**Alcohol dehydrogenase 8b (adh8b) in Danio rerio**

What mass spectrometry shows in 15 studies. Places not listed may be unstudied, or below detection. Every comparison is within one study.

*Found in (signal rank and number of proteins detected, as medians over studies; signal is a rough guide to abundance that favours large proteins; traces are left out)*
- gut — no. 11 of 480 (1 study)
- liver — no. 230 of 3000 (2 studies, 160 to 300)
- gastrointestinal tract — no. 180 of 1700 (1 study)
- larva — no. 550 of 6000 (1 study)
- embryo — no. 490 of 3800 (3 studies, 390 to 1300)
- PAC2 cells — no. 940 of 6400 (1 study)
- larval trunk — no. 970 of 5700 (1 study)
- endothelial cells — no. 810 of 2000 (1 study)
- atrium — no. 1400 of 5300 (1 study)
- ventricle — no. 1400 of 5000 (1 study)
- testis — no. 700 of 1100 (1 study)
- eye — no. 1100 of 2700 (1 study)
- sperm — no. 2400 of 4700 (1 study)

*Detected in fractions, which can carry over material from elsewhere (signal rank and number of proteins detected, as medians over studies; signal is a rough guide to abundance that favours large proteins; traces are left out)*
- lens, cortex — no. 48 of 1600 (1 study)
- lens, nucleus — no. 62 of 1500 (1 study)